**Uggt2 UDP-glucose glycoprotein glucosyltransferase 2 in Mus musculus**

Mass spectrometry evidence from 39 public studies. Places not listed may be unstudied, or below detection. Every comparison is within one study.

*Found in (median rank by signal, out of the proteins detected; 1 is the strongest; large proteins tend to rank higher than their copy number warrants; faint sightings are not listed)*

* podocytes [no. 740 of 7400 (1 study)]
* fibroblasts [no. 800 of 7900 (1 study)]
* cortical astrocytes [no. 820 of 6500 (1 study)]
* testis [no. 930 of 6600 (4 studies, 220 to 1300)]
* N9 microglia [no. 1000 of 6300 (1 study)]
* femur [no. 1200 of 6200 (1 study)]
* pelvis [no. 1200 of 6100 (1 study)]
* forearm bone [no. 1300 of 6400 (1 study)]
* calvaria [no. 1300 of 4600 (1 study)]
* NSC-34 cells [no. 1600 of 6300 (1 study)]
* lung fibroblasts [no. 2100 of 7100 (1 study)]
* pancreatic islets [no. 2400 of 5900 (3 studies, 1400 to 3000)]
* C2C12 cells [no. 2900 of 6100 (2 studies, 2300 to 3500)]
* embryonic fibroblasts [no. 3100 of 6500 (5 studies, 560 to 4300)]
* mini-oocytes [no. 3100 of 6000 (1 study)]
* anterior presomitic mesoderm [no. 3600 of 7500 (1 study)]
* CD8+ T cells [no. 3700 of 7700 (1 study)]
* somites [no. 3900 of 7500 (1 study)]
* MIN6 cells [no. 4100 of 8300 (1 study)]
* striatum [no. 4000 of 7800 (1 study)]
* thoracic aorta [no. 4200 of 7900 (1 study)]
* posterior presomitic mesoderm [no. 4200 of 7400 (1 study)]
* head [no. 3800 of 5800 (1 study)]
* brain endothelial cells [no. 4500 of 7200 (1 study)]
* hippocampus [no. 4400 of 6800 (1 study)]
* ML-1 cells [no. 4400 of 7000 (1 study)]
* cortex [no. 4500 of 6700 (1 study)]
* lung [no. 4600 of 7000 (1 study)]
* kidney [no. 4700 of 6800 (1 study)]
* cerebral cortex [no. 5400 of 8600 (1 study)]
* glomeruli [no. 6100 of 9700 (1 study)]
* primary neurons [no. 6300 of 9200 (1 study)]

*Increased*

* Ctu1 knockout vs control, both DMSO, in mouse EPP2 pancreatic cancer cells with doxycycline-induced Cas9: 1.8-fold (n=5)
* Elp3 knockout vs control, both DMSO, in mouse EPP2 pancreatic cancer cells with doxycycline-induced Cas9: 1.9-fold (n=5)
* 50 nM rapamycin (40 h) vs DMSO in control cells, in mouse EPP2 pancreatic cancer cells with doxycycline-induced Cas9: 2-fold (n=5)
* Ctu1 knockout vs control, both with 50 nM rapamycin, in mouse EPP2 pancreatic cancer cells with doxycycline-induced Cas9: 2-fold (n=5); this study has 3 more such comparisons
* 96 h vs 0 h, in mouse embryonic stem cell-derived gastruloids: quantified only in 96 h (n=3)
* 120 h vs 0 h, in mouse embryonic stem cell-derived gastruloids: quantified only in 120 h (n=3)

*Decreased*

* 4 weeks vs 1 week of age, in brain of C57BL/6J mice: 3.7-fold (n=9)
* Zbed6 knockout vs wild type, in C2C12 mouse myoblast cells: 1.6-fold
* CMTR1 conditional knockout (Emx1-Cre) vs wild type, in hippocampus of 10-week-old male mice: 1.5-fold (n=4)
* 4 weeks vs 1 week of age, in kidney of C57BL/6J mice: quantified only in 1 week (n=10)
* Ndufs4 knockout vs non-targeting control, in allograft tumors of mouse melanoma cells grown in C57BL/6 mice: 1.4-fold (n=4)
* postnatal day 5 vs day 2, in oocytes isolated from mouse ovaries: quantified only in P2 (n=6)